Gnao1 Guanine nucleotide-binding protein G(o) subunit alpha, Mus musculus

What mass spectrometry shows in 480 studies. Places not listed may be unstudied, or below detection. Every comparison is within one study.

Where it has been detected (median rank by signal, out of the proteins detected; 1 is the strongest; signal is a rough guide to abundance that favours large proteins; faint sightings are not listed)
cultured hippocampal neurons  #23 of 4400 (1 study)
primary neurons  #29 of 5000 (2 studies, 19 to 39)
frontal cortex  #32 of 4200 (3 studies, 17 to 37)
dentate gyrus  #32 of 3800 (2 studies, 30 to 33)
mixed forebrain culture  #32 of 3300 (1 study)
cerebral cortex  #38 of 4400 (16 studies, middle half 32 to 54)
prefrontal cortex  #45 of 5600 (4 studies, 18 to 72)
olfactory bulb  #37 of 3600 (3 studies, 34 to 55)
hippocampal neurons  #54 of 7300 (2 studies, 30 to 78)
hippocampus  #40 of 4000 (50 studies, middle half 29 to 56)
striatum  #44 of 4700 (11 studies, middle half 34 to 52)
corpus callosum  #50 of 5100 (2 studies, 50 to 51)
brainstem  #50 of 5000 (2 studies, 44 to 56)
cortical neurons  #52 of 4900 (9 studies, middle half 37 to 73)
brain  #56 of 4400 (48 studies, middle half 38 to 92)
medial prefrontal cortex  #43 of 2400 (1 study)
hypothalamus  #57 of 3900 (9 studies, middle half 43 to 68)
hippocampal CA pyramidal cell layer  #57 of 3800 (1 study)
Purkinje cells  #48 of 2600 (1 study)
caudate putamen  #36 of 1500 (1 study)
ventral tegmental area  #57 of 3200 (1 study)
nucleus accumbens  #42 of 1700 (4 studies, 31 to 52)
cortex  #55 of 2500 (5 studies, 14 to 130)
inhibitory forebrain neurons  #69 of 3800 (1 study)
spinal cord  #65 of 3300 (6 studies, 48 to 140)
neural retina  #90 of 6200 (2 studies, 63 to 120)
cerebellum  #68 of 3500 (12 studies, middle half 56 to 76)
motor cortex  #54 of 2100 (1 study)
cortico-hippocampal neurons  #77 of 3800 (1 study)
medial forebrain bundle  #49 of 1500 (1 study)
suprachiasmatic nucleus  #50 of 1500 (1 study)
ventral mesencephalon  #50 of 1500 (1 study)
hippocampal slice culture  #55 of 1800 (1 study)
dentate gyrus granule cell layer  #81 of 3700 (1 study)
thalamus  #96 of 5200 (2 studies, 55 to 140)
retina  #84 of 3000 (16 studies, middle half 66 to 150)
midbrain  #110 of 5100 (1 study)
cortical neurons (Mus musculus with West Nile virus)  #170 of 4800 (1 study)
forebrain excitatory neurons  #170 of 4700 (1 study)
circle of Willis  #160 of 4000 (1 study)
spinal cord macrophages  #250 of 8400 (1 study)
pancreatic beta cells  #200 of 2700 (2 studies, 87 to 300)
astrocytes  #340 of 6800 (2 studies, 32 to 650)
cortical cultures  #280 of 4200 (1 study)
cortical cultures (Mus musculus with Human alphaherpesvirus 1)  #280 of 4100 (1 study)
MIN6 cells  #340 of 5600 (2 studies, 130 to 560)
forebrain  #320 of 4700 (2 studies, 34 to 600)
pancreatic islets  #360 of 5500 (7 studies, 110 to 490)
cone photoreceptors  #170 of 1100 (1 study)
embryonic cerebral cortex  #430 of 6200 (2 studies, 190 to 670)
dorsal root ganglion  #620 of 7900 (3 studies, 450 to 680)
right atrium  #530 of 5500 (2 studies, 480 to 580)
thoracic aorta  #630 of 7900 (1 study)
Paneth cells (Mus musculus with Salmonella enterica)  #490 of 4600 (1 study)
aortic root  #360 of 2400 (1 study)
cortical astrocytes  #470 of 3900 (2 studies, 230 to 710)
cortical GFP-negative cells  #480 of 3900 (2 studies, 460 to 510)
Paneth cells  #520 of 4600 (1 study)
sciatic nerve  #570 of 5500 (6 studies, 170 to 840)
hippocampal graft (Homo sapiens with Mus musculus)  #780 of 7600 (1 study)
left atrium  #860 of 5300 (2 studies, 800 to 920)
gonadal white adipocytes  #1100 of 7600 (1 study)
peripheral nerve  #700 of 2900 (1 study)
neocortex  #960 of 5100 (1 study)
visceral adipose tissue  #1100 of 6300 (2 studies, 740 to 1400)
3T3-L1 adipocytes  #740 of 3000 (1 study)
subcutaneous adipose tissue  #1100 of 6200 (2 studies, 500 to 1700)
superior mesenteric artery  #680 of 2400 (1 study)
intestinal smooth muscle  #430 of 960 (1 study)
Neuro-2a cells  #1000 of 5200 (4 studies, 910 to 1200)
aorta  #850 of 3600 (5 studies, 650 to 2100)
stomach  #1200 of 7700 (3 studies, 1200 to 1600)
cerebral microvessels  #690 of 2300 (1 study)
kidney glomerulus  #1400 of 8800 (1 study)
cecal submucosal edema  #670 of 2100 (1 study)
brain endothelial cells  #980 of 4300 (5 studies, 490 to 1600)
embryo head  #1300 of 7400 (1 study)
neuroblastoma tumor  #1400 of 8200 (2 studies, 1300 to 1500)
IMG microglial cells  #1400 of 7700 (2 studies, 1200 to 1700)
microglia  #1300 of 6100 (8 studies, middle half 1200 to 1500)
lung  #1300 of 5700 (19 studies, middle half 1000 to 1700)
prostate  #960 of 3100 (2 studies, 900 to 1000)
rod photoreceptors  #560 of 1100 (1 study)
NSC-34 cells  #1400 of 6300 (1 study)
cerebrospinal fluid  #680 of 1500 (2 studies, 140 to 1200)
heart left ventricle  #1300 of 5000 (3 studies, 1200 to 2200)
cardiac outflow tract  #1500 of 6200 (1 study)
lung endothelial cells  #560 of 900 (1 study)
brown adipose tissue  #1300 of 4500 (10 studies, middle half 1000 to 1700)
colon (Mus musculus with Citrobacter rodentium)  #1400 of 4700 (1 study)
large intestine  #1800 of 7300 (1 study)
aortic arch  #950 of 1900 (2 studies, 800 to 1100)
round spermatids  #1700 of 6100 (2 studies, 1600 to 1800)
intestine  #2000 of 8000 (1 study)
neural stem cells  #1400 of 4000 (3 studies, 670 to 1900)
lung tumor  #1600 of 5000 (2 studies, 1100 to 2100)
C2C12 myotubes  #1400 of 3700 (4 studies, 770 to 2400)
mesangial cells  #1400 of 3500 (1 study)
tendon  #1100 of 2300 (1 study)
jejunum  #2100 of 7600 (2 studies, 1800 to 2500)
cecum  #1600 of 4200 (1 study)
testis  #2100 of 7200 (6 studies, 1500 to 4600)
spinal cord stem cell cultures  #1800 of 4900 (1 study)
colon  #1500 of 3400 (11 studies, middle half 1500 to 1800)
bone marrow neutrophils  #1600 of 3700 (2 studies)
C2C12 cells  #2100 of 6100 (2 studies, 1700 to 2400)
NIH-3T3 cells  #1900 of 4900 (7 studies, 1100 to 3900)
glomeruli  #2800 of 9700 (1 study)
GT1-7 cells  #1800 of 4200 (1 study)
adipose tissue  #2300 of 6500 (1 study)
lymph node fibroblastic reticular cells  #1500 of 2800 (1 study)
neural progenitor cells  #1900 of 4000 (2 studies, 430 to 3300)
right ventricle  #2200 of 4900 (3 studies, 1900 to 2500)
tail tendon  #1500 of 2300 (1 study)
lung neutrophils  #1900 of 3800 (1 study)
left ventricle  #2200 of 4900 (4 studies, 2000 to 3600)
heart  #2200 of 4600 (17 studies, middle half 1500 to 2600)
glomerulus  #2600 of 6100 (3 studies, 1800 to 2800)
ovary  #2800 of 6900 (2 studies, 2300 to 3200)
lens  #1900 of 3100 (2 studies)
embryonic fibroblasts  #3000 of 7700 (7 studies, 1300 to 5000)
epididymal white adipose tissue  #2700 of 6200 (3 studies, 1100 to 2700)
bone marrow  #2600 of 5800 (2 studies, 740 to 4600)
gonadal adipose tissue  #3000 of 6400 (1 study)
spinal cord neural stem cells  #2700 of 5400 (1 study)
CLU177 cells  #2400 of 4100 (1 study)
sublingual gland  #2300 of 3900 (1 study)
paw skin  #3200 of 6900 (2 studies, 2900 to 3400)
diaphragm  #3000 of 6100 (1 study)
submandibular gland  #2500 of 3900 (1 study)
cardiomyocytes  #2500 of 3900 (2 studies, 1300 to 3800)
small intestine  #3100 of 6000 (2 studies, 3100 to 3200)
pancreas  #3400 of 7000 (3 studies, 1600 to 3800)
subcutaneous white adipose tissue  #3200 of 6100 (3 studies, 2600 to 3500)
soleus muscle  #3000 of 5100 (2 studies, 2700 to 3200)
fibroblasts  #3800 of 7900 (1 study)
muscle stem cells  #3200 of 5900 (2 studies, 2000 to 4500)
Pfa1 cells  #2700 of 4100 (1 study)
BV-2 cells  #4000 of 8100 (1 study)
calvarial osteoblasts  #3100 of 4800 (1 study)
spermatocytes  #3800 of 7000 (1 study)
B16 cells  #3400 of 5600 (1 study)
proximal colon  #3500 of 5900 (1 study)
ileum  #3700 of 6100 (1 study)
cancer-associated fibroblasts  #3600 of 5500 (1 study)
kidney  #4000 of 6700 (4 studies, 1400 to 4900)
B16-F10 cells  #4200 of 7400 (1 study)
skin fibroblasts  #3700 of 5400 (1 study)
small cell lung cancer cells  #3900 of 5700 (1 study)
distal colon  #4100 of 6000 (1 study)
tenocytes  #4100 of 6200 (1 study)
somites  #4900 of 7800 (1 study)
spleen  #4800 of 7400 (4 studies, 2400 to 5300)
anterior presomitic mesoderm  #5300 of 7800 (1 study)

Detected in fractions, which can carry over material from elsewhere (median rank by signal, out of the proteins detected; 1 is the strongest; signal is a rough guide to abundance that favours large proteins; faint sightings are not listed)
striatum, extracellular vesicles  #2 of 790 (1 study)
hippocampus, synaptic membranes  #9 of 2900 (1 study)
cerebellum, synaptic membranes  #11 of 3000 (1 study)
striatum synaptosomes, synaptosomes  #14 of 2500 (1 study)
striatum, synaptic membranes  #15 of 2700 (2 studies, 5 to 25)
brain, extracellular vesicles  #11 of 1300 (5 studies, 5 to 160)
cortical neuron neurites, neurites  #21 of 4500 (1 study)
prefrontal cortex, synaptic membranes  #18 of 3100 (1 study)
brain and spinal cord, myelin  #22 of 4400 (1 study)
forebrain, integral membranes  #15 of 1900 (1 study)
cortical neuron soma, soma  #30 of 5800 (1 study)
inferior colliculus, synaptosome-enriched P2 fraction  #33 of 4700 (1 study)
hippocampus, synaptosomes  #32 of 3900 (6 studies, 14 to 50)
cerebral cortex, synaptosomes  #39 of 4800 (3 studies, 34 to 42)
hippocampus, P2 membrane fraction  #32 of 2900 (1 study)
cerebral cortex, synaptoneurosomes  #48 of 5500 (2 studies, 20 to 77)
brain, membranes  #41 of 3700 (4 studies, 16 to 320)
hippocampus, FACS-sorted mossy fiber synaptosomes  #34 of 2400 (1 study)
synaptosomes  #34 of 2300 (2 studies, 33 to 36)
cortical neurons, axons  #25 of 1100 (1 study)
brain, synaptoneurosomes  #49 of 4300 (1 study)
striatum, synaptosomes  #51 of 4300 (2 studies, 26 to 76)
brain, synaptic vesicles  #45 of 3100 (1 study)
retina, membranes  #47 of 2600 (2 studies, 37 to 57)
spinal cord, insoluble fraction  #61 of 3800 (1 study)
cerebral cortex, cytosol  #90 of 8200 (1 study)
cortical neurons, membranes  #44 of 1900 (1 study)
cerebral cortex, synaptic fraction  #41 of 1700 (1 study)
brain, myelin  #27 of 640 (5 studies, 21 to 33)
hippocampus, autophagic vesicles  #47 of 1800 (1 study)
cerebellar neurons, axons  #37 of 1100 (1 study)
brain, synaptosomes  #53 of 1800 (1 study)
hippocampus, plaque penumbra 1  #25 of 360 (1 study)
hippocampus, plaque penumbra 2  #28 of 440 (1 study)
hippocampus, cytosol  #120 of 7800 (1 study)
B16-F10 cells, extracellular vesicles  #54 of 1300 (1 study)
cerebral cortex, synaptic membranes  #59 of 1100 (1 study)
brain, mitochondria  #93 of 2400 (3 studies, 45 to 110)
striatum, crude synaptosomes  #56 of 830 (1 study)
cultured cancer cell lines, extracellular vesicles  #78 of 1400 (1 study)
brain, amyloid plaques  #54 of 610 (1 study)
sciatic nerve, myelin  #96 of 1000 (1 study)
striatum, synaptic mitochondria  #120 of 1000 (1 study)
hippocampus, senile plaques  #66 of 250 (1 study)
Melan-A cells, extracellular vesicles  #140 of 830 (1 study)
MC3T3-E1 cells, matrix vesicles  #200 of 1600 (1 study)
retina outer nuclear layer, outer nuclear layer  #280 of 3200 (1 study)
brain, mitochondrial-derived vesicles  #92 of 330 (1 study)
urinary bladder, integral membranes  #270 of 1800 (1 study)
brain, nucleus  #440 of 3100 (1 study)
lung, integral membranes  #400 of 2200 (1 study)
3T3-J2 fibroblasts, culture medium  #280 of 1100 (1 study)
frontal cortex, synaptosomes  #500 of 3100 (1 study)
TKE2 cells, extracellular vesicles  #320 of 1200 (1 study)
retina photoreceptor segments, photoreceptor segments  #610 of 3000 (1 study)
intestine, integral membranes  #520 of 1900 (1 study)
brown adipose tissue, mitochondria  #820 of 4300 (1 study)
C2C12 cells, nucleus  #1000 of 5800 (1 study)
GT1-7 cells, light organelle pellet  #880 of 3500 (1 study)
lung, nuclear extract  #1300 of 7400 (1 study)
GT1-7 cells, mitochondria  #990 of 3400 (1 study)
heart, membranes  #1200 of 4900 (1 study)

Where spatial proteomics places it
plasma membrane  primary neurons, E14TG2a cells

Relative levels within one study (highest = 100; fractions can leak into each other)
right atrium 100, left atrium 47, right ventricle 8, left ventricle 8
mesangial cells 100, podocytes 26, glomerular endothelial cells 22
telencephalon 100, cerebellum 69, heart 25, skeletal muscle 23, down to kidney 19
brain 100, kidney 8, liver 8
microglia 100, BV-2 cells 11, cultured microglia 2
brain 100, liver 14, kidney 12
brain 100, lung 5, stomach 4, large intestine 4, down to kidney 1
dorsal spinal cord 100, sciatic nerve 52, dorsal root ganglion 17, paw skin 2
retina 100, cone photoreceptors 47, rod photoreceptors 12

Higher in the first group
4 weeks vs 1 week of age — brain of C57BL/6J mice — 1.9-fold (n=9)
germline Ucp1 knockout vs wild type — brown adipose tissue of adult mice — 1.4-fold (n=8)
high-fat diet vs normal chow diet — interscapular brown adipose tissue of mice — 1.7-fold (n=4)
12 weeks high-fat diet vs chow diet, in wild type — brown adipose tissue of mice — 1.5-fold (n=4)
Zbed6 knockout vs wild type — C2C12 mouse myoblast cells — 1.6-fold
CYLD-deficient vs wild-type, day 4 of reprogramming — mouse embryonic fibroblasts and early iPSC colonies during reprogramming with Yamanaka factors — quantified only in KO day 4 (n=3)
Bud23 knockout (Mck-Cre) vs Cre-negative littermate control — hearts of 26-day-old Bud23 fl/fl mice — 1.6-fold (n=3)
AAV wild-type Rbm20 vs PBS, in wild-type mice — hearts of mice — 1.6-fold (n=4)
Rbm20-R636Q homozygous (DCM) vs wild type, both given PBS — hearts of mice — 2.8-fold (n=4)
Rbm20 P635L knock-in vs wild type — NP-40 soluble fraction of left ventricles of 14-17 week old mice — 2.7-fold (n=6)
Rbm20 R636Q knock-in vs wild type — NP-40 soluble fraction of left ventricles of 14-17 week old mice — 2.9-fold (n=6)
Rbm20 knockout vs wild type — NP-40 soluble fraction of left ventricles of 14-17 week old mice — 1.7-fold (n=4)
high-fat diet-induced obesity vs chow-fed control — inguinal white adipose tissue of adult male C57BL/6J mice — 2.2-fold (n=5)
day 21 vs day 7 of osteogenic differentiation — matrix vesicles isolated from extracellular matrix of MC3T3-E1 mouse osteoblast cultures — 1.4-fold (n=3)
Ndufs4 knockout vs non-targeting control — allograft tumors of mouse melanoma cells grown in C57BL/6 mice — 2.4-fold (n=4)
E15.5 vs E14 — neocortex lysate of CD-1 mice — 3.1-fold (n=3)
P0 vs E17 — neocortex lysate of CD-1 mice — 1.7-fold (n=3)
E17 vs E15.5 — polysome fraction from neocortex of CD-1 mice — 2.2-fold (n=3)
postnatal day 15 vs day 10 — oocytes isolated from mouse ovaries — quantified only in P15 (n=6)
high-fat diet vs control diet — subcutaneous white adipose tissue of adult male C57BL/6 mice — 1.9-fold (n=6)
cold (5 °C) vs thermoneutral (30 °C), 3 weeks — subcutaneous white adipose tissue of male C57BL/6J mice — 1.8-fold (n=5)

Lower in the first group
low-quality vs standard-quality feeder layer, medium at 6 h — conditioned medium of lethally irradiated mouse 3T3-J2 fibroblast feeder cells — 2.9-fold (n=3)
low-quality vs standard-quality feeder layer, medium at 16 h — conditioned medium of lethally irradiated mouse 3T3-J2 fibroblast feeder cells — 2.1-fold (n=3)
DSS colitis day 10 vs healthy — decellularized extracellular matrix of colon from mice — 1.9-fold (n=5)
DSS colitis day 38 vs healthy — decellularized extracellular matrix of colon from mice — 2.5-fold (n=5)
DSS colitis day 80 vs healthy — decellularized extracellular matrix of colon from mice — 1.8-fold (n=5)
4 weeks high-fat diet then 4 weeks chow vs 8 weeks regular chow — epididymal visceral white adipose tissue of mice — 2.2-fold (n=5)
medium from Atg7 knockout adipocytes vs medium from wild type adipocytes, both on high-fat diet — medium conditioned for 24 h by gonadal white adipose tissue adipocytes from high-fat-diet-fed mice — 3.4-fold (n=4)
wild-type Citrobacter rodentium infection vs uninfected — intestinal epithelial cells isolated from the colon of mice — 1.8-fold (n=2)
bleomycin-induced fibrosis at day 28 vs healthy day 0 — lung tissue of mice — 2.2-fold (n=4)
bleomycin vs saline, in Vcan heterozygous mice — lung tissue of mice — 2.8-fold (n=3)
bleomycin (21 days) vs PBS, in wild type — lung of adult C57BL/6J mice — 1.7-fold (n=3)
cycloheximide vs control — mouse NIH/3T3 fibroblasts — 3.4-fold (n=4)
postnatal day 21 vs day 15 — oocytes isolated from mouse ovaries — quantified only in P15 (n=6)
imiquimod with vehicle gel vs vehicle gel only — back skin of adult mice — 1.7-fold (n=6)
smooth muscle-specific LRP1 knockout vs wild type — superior mesenteric artery of 14-week-old mice — 1.8-fold (n=4)
NHWD870 (4 mg/kg, 3 weeks) vs untreated — testis of six-week-old male C57 mice — 1.4-fold (n=3)

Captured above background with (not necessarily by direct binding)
astrocyte TurboID endfoot pull-down vs tdTomato control pull-down, both PBS-injected — streptavidin pull-downs of biotinylated proteins from isolated cortical blood vessels of adult mice with astrocyte-specific AAV expression — 2.6-fold (n=3)
astrocyte TurboID endfoot pull-down vs tdTomato control pull-down, both LPS-injected — streptavidin pull-downs of biotinylated proteins from isolated cortical blood vessels of adult mice with astrocyte-specific AAV expression — 3.3-fold (n=3)
anti-gephyrin antibody 3B11 pull-down vs control IgG pull-down — pull-downs with anti-gephyrin or control binders from cortex and hippocampus lysates of adult C57BL/6J mice vs pull-downs with control IgG from cortex and hippocampus lysates of adult C57BL/6J mice — 3.1-fold (n=3, technical repeats)
anti-Gαo immunoprecipitate (GDP-treated lysate) vs control IgG immunoprecipitate — immunoprecipitates from adult mouse brain lysates — 9.2-fold (n=3)
anti-Gαo immunoprecipitate (GTPγS-treated lysate) vs control IgG immunoprecipitate — immunoprecipitates from adult mouse brain lysates — 9.3-fold (n=3)
anti-14-3-3θ pull-down vs rabbit IgG pull-down in Cre control mice — anti-14-3-3θ pull-downs from cortex of 3-month-old mice vs rabbit IgG control pull-downs from cortex of 3-month-old mice — 4.9-fold (n=12)
alpha-adducin pull-down vs control IgG — co-immunoprecipitates from cultured mouse hippocampal neurons (DIV 20) — quantified only in adducin bait (n=2)
anti-GluA1 pull-down in wild type vs anti-GluA1 pull-down in Gria1 knockout — anti-GluA1 pull-downs from hippocampal crude synaptosomes of mice — 8.8-fold (n=3)
PSD95-FLAG pull-down vs no-FLAG control — anti-FLAG pull-downs from hippocampus of P150 mice — quantified only in P150 hippocampus WT (n=3)
APEX2 labeling vs APEX2-negative control — streptavidin pull-downs from medial forebrain bundle of adult mice with APEX2 expressed in dopaminergic neurons — 2.8-fold (n=4)
GFP-liprin-α1 pull-down vs GFP alone, basal glucose — anti-GFP pull-downs from mouse MIN6 cells expressing GFP-liprin-α1 vs anti-GFP pull-downs from mouse MIN6 cells expressing GFP — quantified only in Liprin basal (n=3)
Advillin-Cre TurboID vs Cre-negative control, both given biotin water — streptavidin pull-downs from plantar paw skin of adult mice fed biotin water — quantified only in TurboID peripheral terminals (n=9)
B2 SINE 3' fragment RNA pull-down vs biotin-only pull-down — sciatic nerve axoplasm of mice, pulled down with biotinylated RNA — 2.3-fold (n=3)
APEX2 labeling vs APEX2-negative control — streptavidin pull-downs from ventral midbrain of adult mice with APEX2 expressed in dopaminergic neurons — 8-fold (n=4)

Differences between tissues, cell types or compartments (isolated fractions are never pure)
MDVs vs parental mitochondria, PINK1 wild-type — Mus musculus brain — 2.7-fold lower (n=3)
MDVs vs parental mitochondria, PINK1 knockout — Mus musculus brain — 2.7-fold lower (n=3)
pericentric heterochromatin vs whole nuclei, brain — Mus musculus brain — 25-fold lower (n=3)
brain capillary fraction vs whole brain lysate — Mus musculus — 10-fold lower (n=4)
isolated brain endothelial cells vs full brain tissue — Mus musculus — 16-fold lower (n=4)
dorsal spinal cord vs dorsal root ganglia — Mus musculus — 5.8-fold higher (n=6)
kidney vs brain — Mus musculus — 12-fold lower (n=2)
kidney vs brain — Mus musculus — 8.2-fold lower (n=2)
left atrium vs left ventricle — heart tissue of mice — 5.4-fold higher (n=3)
liver vs brain — Mus musculus — 13-fold lower (n=2)
liver vs brain — Mus musculus — 7.1-fold lower (n=2)
lung vs liver, ZT7 — Mus musculus nuclear extract — quantified only in Lung ZT7 (n=3)
mesangial cells vs endothelial cells — Mus musculus — 4.8-fold higher (n=5)
outer nuclear layer vs photoreceptor segments, in control mice — Mus musculus — 2.3-fold higher (n=6)
right atrium vs right ventricle — heart tissue of mice — 12-fold higher (n=3)
telencephalon vs cerebellum — Mus musculus — 1.4-fold higher (n=4)

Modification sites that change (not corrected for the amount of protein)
S16 phosphorylation (P18872): TrkC D240A;D242A knock-in vs wild type — cortex of 4-6 week-old mice — 1.7-fold lower (n=4)
S29 phosphorylation (P18872): pilocarpine-induced status epilepticus vs mock treatment, both 4 h after, diazepam given to both — hippocampus of adult male C57BL/6N mice — 1.9-fold higher (n=4)
S29 phosphorylation (P18872): norepinephrine (30 min) vs untreated — isolated pancreatic islets of mice — 12-fold higher (n=3)
S314 phosphorylation (P18872): TrkC D240A;D242A knock-in vs wild type — cortex of 4-6 week-old mice — 1.4-fold higher (n=4)
Y147 phosphorylation (P18872): pilocarpine-induced status epilepticus vs mock treatment, both 24 h after, diazepam given to both — hippocampus of adult male C57BL/6N mice — 1.8-fold higher (n=4)